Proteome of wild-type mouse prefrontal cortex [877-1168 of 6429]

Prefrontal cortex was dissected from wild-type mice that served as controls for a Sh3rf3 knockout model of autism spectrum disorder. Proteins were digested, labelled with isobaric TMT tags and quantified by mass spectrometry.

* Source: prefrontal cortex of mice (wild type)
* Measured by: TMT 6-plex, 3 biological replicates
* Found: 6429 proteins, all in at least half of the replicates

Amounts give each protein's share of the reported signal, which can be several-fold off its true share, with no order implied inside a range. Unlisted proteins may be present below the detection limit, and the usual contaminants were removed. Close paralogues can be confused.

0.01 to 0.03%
Acad9 (Complex I assembly factor ACAD9, mitochondrial) [Q8JZN5]; Acadvl (Very long-chain specific acyl-CoA dehydrogenase, mitochondrial) [P50544]; Acat2 (Acetyl-CoA acetyltransferase, cytosolic) [Q8CAY6]; Aco1 (Cytoplasmic aconitate hydratase) [P28271]; Actr3b (Actin-related protein 3B) [Q641P0]; Add3 (Gamma-adducin) [Q9QYB5]; Adprh (ADP-ribosylhydrolase ARH1) [P54923]; Afg2a/Katnal2 (ATPase family gene 2 protein homolog A) [Q3UMC0]; Aldh9a1 (4-trimethylaminobutyraldehyde dehydrogenase) [Q9JLJ2]; Ap1m1 (AP-1 complex subunit mu-1) [P35585]; Ap3m2 (AP-3 complex subunit mu-2) [Q8R2R9]; Apoa1 (Apolipoprotein A-I) [Q00623]; Apoe (Apolipoprotein E) [P08226]; App (Amyloid-beta precursor protein) [P12023]; Appl1 (DCC-interacting protein 13-alpha) [Q8K3H0]; Arcn1 (Coatomer subunit delta) [Q5XJY5].
Arhgef7 (Rho guanine nucleotide exchange factor 7) [Q9ES28]; Arl6ip5 (PRA1 family protein 3) [Q8R5J9]; Arpc3 (Actin-related protein 2/3 complex subunit 3) [Q9JM76]; Arpc5l (Actin-related protein 2/3 complex subunit 5-like protein) [Q9D898]; Astn1 (Astrotactin-1) [Q61137]; Atad3a (ATPase family AAA domain-containing protein 3A) [Q925I1]; Atp5me (ATP synthase F(0) complex subunit e, mitochondrial) [Q06185]; Atp5mf (ATP synthase F(0) complex subunit f, mitochondrial) [P56135]; Atp6v0c (V-type proton ATPase 16 kDa proteolipid subunit c) [P63082]; Bcap31 (B-cell receptor-associated protein 31) [Q61335]; Bcas1 (Breast carcinoma-amplified sequence 1 homolog) [Q80YN3]; Bpnt1 (3'(2'),5'-bisphosphate nucleotidase 1) [Q9Z0S1]; Brsk1 (Serine/threonine-protein kinase BRSK1) [Q5RJI5]; Bsg (Basigin) [P18572]; Camk1d (Calcium/calmodulin-dependent protein kinase type 1D) [Q8BW96]; Capn2 (Calpain-2 catalytic subunit) [O08529].
Ccar2 (Cell cycle and apoptosis regulator protein 2) [Q8VDP4]; Cd200 (OX-2 membrane glycoprotein) [O54901]; Cdc42bpa (Serine/threonine-protein kinase MRCK alpha) [Q3UU96]; Cdk5 (Cyclin-dependent kinase 5) [P49615]; Celf2 (CUGBP Elav-like family member 2) [Q9Z0H4]; Cep170 (Centrosomal protein of 170 kDa) [Q6A065]; Cep170b (Centrosomal protein of 170 kDa protein B) [Q80U49]; Cfl2 (Cofilin-2) [P45591]; Chchd6 (MICOS complex subunit Mic25) [Q91VN4]; Chl1 (Neural cell adhesion molecule L1-like protein) [P70232]; Chordc1 (Cysteine and histidine-rich domain-containing protein 1) [Q9D1P4]; Ciapin1 (Anamorsin) [Q8WTY4]; Ckap4 (Cytoskeleton-associated protein 4) [Q8BMK4]; Clasp1 (CLIP-associating protein 1) [Q80TV8]; Cldn11 (Claudin-11) [Q60771]; Clu (Clusterin) [Q06890].
Cntn2 (Contactin-2) [Q61330]; Cntnap1 (Contactin-associated protein 1) [O54991]; Cntnap2 (Contactin-associated protein-like 2) [Q9CPW0]; Copa (Coatomer subunit alpha) [Q8CIE6]; Copb1 (Coatomer subunit beta) [Q9JIF7]; Copb2 (Coatomer subunit beta') [O55029]; Cops2 (COP9 signalosome complex subunit 2) [P61202]; Coro1b (Coronin-1B) [Q9WUM3]; Coro7 (Coronin-7) [Q9D2V7]; Cox5b (Cytochrome c oxidase subunit 5B, mitochondrial) [P19536]; Cryab (Alpha-crystallin B chain) [P23927]; Csnk2a2 (Casein kinase II subunit alpha') [O54833]; Cspg5 (Chondroitin sulfate proteoglycan 5) [Q71M36]; Ctnnd1 (Catenin delta-1) [P30999]; Cttnbp2 (Cortactin-binding protein 2) [B9EJA2]; Cul2 (Cullin-2) [Q9D4H8].
Cul5 (Cullin-5) [Q9D5V5]; Cyc1 (Cytochrome c1, heme protein, mitochondrial) [Q9D0M3]; Cyp46a1 (Cholesterol 24-hydroxylase) [Q9WVK8]; Cyrib (CYFIP-related Rac1 interactor B) [Q921M7]; D430041D05Rik (RIKEN cDNA D430041D05 gene) [A0A2R8VKG2]; Ddx17 (Probable ATP-dependent RNA helicase DDX17) [Q501J6]; Dgkb (Diacylglycerol kinase beta) [Q6NS52]; Dip2b (Disco-interacting protein 2 homolog B) [Q3UH60]; Diras2 (GTP-binding protein Di-Ras2) [Q5PR73]; Dlgap1 (Disks large-associated protein 1) [Q9D415]; Dlgap2 (Disks large-associated protein 2) [Q8BJ42]; Dlgap4 (Disks large-associated protein 4) [B1AZP2]; Dusp3 (Dual specificity protein phosphatase 3) [Q9D7X3]; Dync1li2 (Cytoplasmic dynein 1 light intermediate chain 2) [Q6PDL0]; Eci1 (Enoyl-CoA delta isomerase 1, mitochondrial) [P42125]; Eif2s2 (Eukaryotic translation initiation factor 2 subunit 2) [Q99L45].
Eif2s3x (Eukaryotic translation initiation factor 2 subunit 3, X-linked) [Q9Z0N1]; Eif4b (Eukaryotic translation initiation factor 4B) [Q8BGD9]; Elavl1 (ELAV-like protein 1) [P70372]; Ensa (Alpha-endosulfine) [P60840]; Erh (Enhancer of rudimentary homolog) [P84089]; Erlin2 (Erlin-2) [Q8BFZ9]; Esd (S-formylglutathione hydrolase) [Q9R0P3]; Exoc7 (Exocyst complex component 7) [O35250]; Fabp5 (Fatty acid-binding protein 5) [Q05816]; FAM120A (Constitutive coactivator of PPAR-gamma-like protein 1) [Q6A0A9]; Farp1 (FERM, ARHGEF and pleckstrin domain-containing protein 1) [F8VPU2]; Farsa (Phenylalanine--tRNA ligase alpha subunit) [Q8C0C7]; Fbxo41 (F-box only protein 41) [Q6NS60]; Fhl1 (Four and a half LIM domains protein 1) [P97447]; Fkbp1a (Peptidyl-prolyl cis-trans isomerase FKBP1A) [P26883]; Fkbp4 (Peptidyl-prolyl cis-trans isomerase FKBP4) [P30416].
Flna (Filamin-A) [Q8BTM8]; Flot1 (Flotillin-1) [O08917]; G6pdx (Glucose-6-phosphate 1-dehydrogenase X) [Q00612]; Gabarapl2 (Gamma-aminobutyric acid receptor-associated protein-like 2) [P60521]; Gabbr1 (Gamma-aminobutyric acid type B receptor subunit 1) [Q9WV18]; Gabbr2 (Gamma-aminobutyric acid type B receptor subunit 2) [Q80T41]; Gas7 (Growth arrest-specific protein 7) [Q60780]; Gdap1 (Ganglioside-induced differentiation-associated protein 1) [O88741]; Get3 (ATPase GET3) [O54984]; Gk (Glycerol kinase) [Q64516]; Gmps (GMP synthase [glutamine-hydrolyzing]) [Q3THK7]; Gna13 (Guanine nucleotide-binding protein subunit alpha-13) [P27601]; Gng12 (Guanine nucleotide-binding protein G(I)/G(S)/G(O) subunit gamma-12) [Q9DAS9]; Grb2 (Growth factor receptor-bound protein 2) [Q60631]; Gria1 (Glutamate receptor 1) [P23818]; Gsk3a (Glycogen synthase kinase-3 alpha) [Q2NL51].
Gsn (Gelsolin) [P13020]; Gstk1 (Glutathione S-transferase kappa 1) [Q9DCM2]; Gstm5 (Glutathione S-transferase Mu 5) [P48774]; Gsto1 (Glutathione S-transferase omega-1) [O09131]; H2ax/H2ac21 (Histone H2AX) [P27661]; Hadhb (Trifunctional enzyme subunit beta, mitochondrial) [Q99JY0]; Hdgf (Hepatoma-derived growth factor) [P51859]; Hdgfl3 (Hepatoma-derived growth factor-related protein 3) [Q9JMG7]; Hexb (Beta-hexosaminidase subunit beta) [P20060]; Hgs (Hepatocyte growth factor-regulated tyrosine kinase substrate) [Q99LI8]; Hip1r (Huntingtin-interacting protein 1-related protein) [Q9JKY5]; Hmgb1 (High mobility group protein B1) [P63158]; Hpcal4 (Hippocalcin-like protein 4) [Q8BGZ1]; Hspa1a/Hspa1b (Heat shock 70 kDa protein 1A) [Q61696]; Iars1 (Isoleucine--tRNA ligase, cytoplasmic) [Q8BU30]; Ivd (Isovaleryl-CoA dehydrogenase, mitochondrial) [Q9JHI5].
Kars1 (Lysine--tRNA ligase) [Q99MN1]; Kcnab2 (Voltage-gated potassium channel subunit beta-2) [P62482]; Kif5b (Kinesin-1 heavy chain) [Q61768]; Klc2 (Kinesin light chain 2) [O88448]; Ktn1 (Kinectin) [Q61595]; Lars1 (Leucine--tRNA ligase, cytoplasmic) [Q8BMJ2]; Lgalsl (Galectin-related protein) [Q8VED9]; Lmnb2 (Lamin-B2) [P21619]; Lrrc57 (Leucine-rich repeat-containing protein 57) [Q9D1G5]; Lrrc59 (Leucine-rich repeat-containing protein 59) [Q922Q8]; Ly6h (Lymphocyte antigen 6H) [Q9WUC3]; Macroh2a1 (Core histone macro-H2A.1) [Q9QZQ8]; Mag (Myelin-associated glycoprotein) [P20917]; Maoa (Amine oxidase [flavin-containing] A) [Q64133]; Mark1 (Serine/threonine-protein kinase MARK1) [Q8VHJ5]; Mars1 (Methionine--tRNA ligase, cytoplasmic) [Q68FL6].
Mecp2 (Methyl-CpG-binding protein 2) [Q9Z2D6]; Mical3 ([F-actin]-monooxygenase MICAL3) [Q8CJ19]; Mpc2 (Mitochondrial pyruvate carrier 2) [Q9D023]; Mtarc2 (Mitochondrial amidoxime reducing component 2) [Q922Q1]; Mthfd1l (Monofunctional C1-tetrahydrofolate synthase, mitochondrial) [Q3V3R1]; Mtor (Serine/threonine-protein kinase mTOR) [Q9JLN9]; Mtx2 (Metaxin-2) [O88441]; Myl12b (Myosin regulatory light chain 12B) [Q3THE2]; Myl6 (Myosin light polypeptide 6) [Q60605]; Myo6 (Unconventional myosin-VI) [Q64331]; Naca (Nascent polypeptide-associated complex subunit alpha, muscle-specific form) [P70670]; Naxd (ATP-dependent (S)-NAD(P)H-hydrate dehydratase) [Q9CZ42]; Nceh1 (Neutral cholesterol ester hydrolase 1) [Q8BLF1]; Ndrg3 (Protein NDRG3) [Q9QYF9]; Ndrg4 (Protein NDRG4) [Q8BTG7]; Ndufa2 (NADH dehydrogenase [ubiquinone] 1 alpha subcomplex subunit 2) [Q9CQ75].
Ndufa7 (NADH dehydrogenase [ubiquinone] 1 alpha subcomplex subunit 7) [Q9Z1P6]; Ndufb3 (NADH dehydrogenase [ubiquinone] 1 beta subcomplex subunit 3) [Q9CQZ6]; Ndufb7 (NADH dehydrogenase [ubiquinone] 1 beta subcomplex subunit 7) [Q9CR61]; Ndufs5 (NADH dehydrogenase [ubiquinone] iron-sulfur protein 5) [Q99LY9]; Necap1 (Adaptin ear-binding coat-associated protein 1) [Q9CR95]; Nedd4l (E3 ubiquitin-protein ligase NEDD4-like) [Q8CFI0]; Nmt1 (Glycylpeptide N-tetradecanoyltransferase 1) [O70310]; Nnt (NAD(P) transhydrogenase, mitochondrial) [Q61941]; Nptx1 (Neuronal pentraxin-1) [Q62443]; Nptxr (Neuronal pentraxin receptor) [Q99J85]; Nrgn (Neurogranin) [P60761]; Nrxn3 (Neurexin-3) [Q6P9K9]; Nudt3 (Diphosphoinositol polyphosphate phosphohydrolase 1) [Q9JI46]; Oat (Ornithine aminotransferase, mitochondrial) [P29758]; Oga (Protein O-GlcNAcase) [Q9EQQ9]; Olfm1 (Noelin) [O88998].
Osbp (Oxysterol-binding protein 1) [Q3B7Z2]; Pa2g4 (Proliferation-associated protein 2G4) [P50580]; Pacs1 (Phosphofurin acidic cluster sorting protein 1) [Q8K212]; Pacsin2 (Protein kinase C and casein kinase substrate in neurons protein 2) [Q9WVE8]; Pccb (Propionyl-CoA carboxylase beta chain, mitochondrial) [Q99MN9]; Pcdh1 (Protocadherin 1) [Q8CFX3]; Pdxp (Chronophin) [P60487]; Phactr1 (Phosphatase and actin regulator 1) [Q2M3X8]; Pitpnm1 (Membrane-associated phosphatidylinositol transfer protein 1) [O35954]; Plaa (Phospholipase A-2-activating protein) [P27612]; Por (NADPH--cytochrome P450 reductase) [P37040]; Ppfia2 (Liprin-alpha-2) [Q8BSS9]; Ppm1a (Protein phosphatase 1A) [P49443]; Ppm1e (Protein phosphatase 1E) [Q80TL0]; Ppm1h (Protein phosphatase 1H) [Q3UYC0]; Ppp1r12a (Protein phosphatase 1 regulatory subunit 12A) [Q9DBR7].
Ppp1r21 (Protein phosphatase 1 regulatory subunit 21) [Q3TDD9]; Ppp1r9b (Neurabin-2) [Q6R891]; Ppp2r2a (Serine/threonine-protein phosphatase 2A 55 kDa regulatory subunit B alpha isoform) [Q6P1F6]; Ppp3cb (Serine/threonine-protein phosphatase 2B catalytic subunit beta isoform) [P48453]; Ppp5c (Serine/threonine-protein phosphatase 5) [Q60676]; Prickle2 (Prickle-like protein 2) [Q80Y24]; Prkar2a (cAMP-dependent protein kinase type II-alpha regulatory subunit) [P12367]; Prkca (Protein kinase C alpha type) [P20444]; Prkcsh (Glucosidase 2 subunit beta) [O08795]; Prpf8 (Pre-mRNA-processing-splicing factor 8) [Q99PV0]; Psma4 (Proteasome subunit alpha type-4) [Q9R1P0]; Psma5 (Proteasome subunit alpha type-5) [Q9Z2U1]; Psmb1 (Proteasome subunit beta type-1) [O09061]; Psmb6 (Proteasome subunit beta type-6) [Q60692]; Psmc4 (26S proteasome regulatory subunit 6B) [P54775]; Psmc6 (26S proteasome regulatory subunit 10B) [P62334].
Psmd3 (26S proteasome non-ATPase regulatory subunit 3) [P14685]; Psmd4 (26S proteasome non-ATPase regulatory subunit 4) [O35226]; Ptk2 (Focal adhesion kinase 1) [P34152]; Ptn (Pleiotrophin) [P63089]; Ptpn11 (Tyrosine-protein phosphatase non-receptor type 11) [P35235]; Ptprs (Receptor-type tyrosine-protein phosphatase S) [B0V2N1]; Rab3c (Ras-related protein Rab-3C) [P62823]; Rab3gap1 (Rab3 GTPase-activating protein catalytic subunit) [Q80UJ7]; Rabep1 (Rab GTPase-binding effector protein 1) [O35551]; Rad23b (UV excision repair protein RAD23 homolog B) [P54728]; Ranbp2 (E3 SUMO-protein ligase RanBP2) [Q9ERU9]; Rap1gap (Rap1 GTPase-activating protein 1) [A2ALS5]; Rap1gap2 (Rap1 GTPase-activating protein 2) [Q5SVL6]; Rbmxl1 (RNA binding motif protein, X-linked-like-1) [Q91VM5]; Rdx (Radixin) [P26043]; Rgs6 (Regulator of G-protein signaling 6) [Q9Z2H2].
Rgs7 (Regulator of G-protein signaling 7) [O54829]; Rnh1 (Ribonuclease inhibitor) [Q91VI7]; Rnpep (Aminopeptidase B) [Q8VCT3]; Rogdi (Protein rogdi homolog) [Q3TDK6]; Rpl10/Rpl10l (Large ribosomal subunit protein uL16) [Q6ZWV3]; Rpl14 (Large ribosomal subunit protein eL14) [Q9CR57]; Rpl17 (Large ribosomal subunit protein uL22) [Q9CPR4]; Rpl18 (Large ribosomal subunit protein eL18) [P35980]; Rpl23 (Large ribosomal subunit protein uL14) [P62830]; Rpl24 (Large ribosomal subunit protein eL24) [Q8BP67]; Rpl27 (Large ribosomal subunit protein eL27) [P61358]; Rpl31 (Large ribosomal subunit protein eL31) [P62900]; Rpl32 (Large ribosomal subunit protein eL32) [P62911]; Rpl5 (Large ribosomal subunit protein uL18) [P47962]; Rps20 (Small ribosomal subunit protein uS10) [P60867]; Rps5 (Small ribosomal subunit protein uS7) [P97461].
Rps8 (Small ribosomal subunit protein eS8) [P62242]; Rps9 (Small ribosomal subunit protein uS4) [Q6ZWN5]; RTRAF (RNA transcription, translation and transport factor protein) [Q9CQE8]; Ruvbl1 (RuvB-like 1) [P60122]; Sae1 (SUMO-activating enzyme subunit 1) [Q9R1T2]; Safb (Scaffold attachment factor B1) [D3YXK2]; Septin8 (Septin-8) [Q8CHH9]; Serpina1c/Serpina1a (Alpha-1-antitrypsin 1-3) [Q00896]; Serpina3k (Serine protease inhibitor A3K) [P07759]; Serpinb6 (Serpin B6) [Q60854]; Sfxn1 (Sideroflexin-1) [Q99JR1]; Sgta (Small glutamine-rich tetratricopeptide repeat-containing protein alpha) [Q8BJU0]; Sh3gl3 (Endophilin-A3) [Q62421]; Sirt2 (NAD-dependent protein deacetylase sirtuin-2) [Q8VDQ8]; Slc8a1 (Sodium/calcium exchanger 1) [P70414]; Slk (STE20-like serine/threonine-protein kinase) [O54988].
Snd1 (Staphylococcal nuclease domain-containing protein 1) [Q78PY7]; Snrnp200 (U5 small nuclear ribonucleoprotein 200 kDa helicase) [Q6P4T2]; Snrnp70 (U1 small nuclear ribonucleoprotein 70 kDa) [Q62376]; Snx12 (Sorting nexin-12) [O70493]; Snx2 (Sorting nexin-2) [Q9CWK8]; Snx5 (Sorting nexin-5) [Q9D8U8]; Snx6 (Sorting nexin-6) [Q6P8X1]; Srgap2 (SLIT-ROBO Rho GTPase-activating protein 2) [Q91Z67]; Srr (Serine racemase) [Q9QZX7]; Ssb (Lupus La protein homolog) [P32067]; Strn (Striatin) [O55106]; Stxbp5l (Syntaxin-binding protein 5-like) [Q5DQR4]; Synpr (Synaptoporin) [Q8BGN8]; Tbc1d10b (TBC1 domain family member 10B) [Q8BHL3]; Tfam (Transcription factor A, mitochondrial) [P40630]; Them4 (Acyl-coenzyme A thioesterase THEM4) [Q3UUI3].
Tjp1 (Tight junction protein 1) [P39447]; Tnks1bp1 (182 kDa tankyrase-1-binding protein) [P58871]; Tpm3 (Tropomyosin alpha-3 chain) [P21107]; Tppp3 (Tubulin polymerization-promoting protein family member 3) [Q9CRB6]; Tpr (Nucleoprotein TPR) [F6ZDS4]; Trim2 (Tripartite motif-containing protein 2) [Q9ESN6]; Trim28 (Transcription intermediary factor 1-beta) [Q62318]; Trim3 (Tripartite motif-containing protein 3) [Q9R1R2]; Tst (Thiosulfate sulfurtransferase) [P52196]; Twf1 (Twinfilin-1) [Q91YR1]; Ubxn6 (UBX domain-containing protein 6) [Q99PL6]; Upf1 (Regulator of nonsense transcripts 1) [Q9EPU0]; Uqcr10 (Cytochrome b-c1 complex subunit 9) [Q8R1I1]; Uqcrh (Cytochrome b-c1 complex subunit 6, mitochondrial) [P99028]; Usp14 (Ubiquitin carboxyl-terminal hydrolase 14) [Q9JMA1]; Usp7 (Ubiquitin carboxyl-terminal hydrolase 7) [Q6A4J8].
Vps13c (Intermembrane lipid transfer protein VPS13C) [Q8BX70]; Vps29 (Vacuolar protein sorting-associated protein 29) [Q9QZ88]; Wdr47 (WD repeat-containing protein 47) [Q8CGF6]; Zc2hc1a (Zinc finger C2HC domain-containing protein 1A) [Q8BJH1].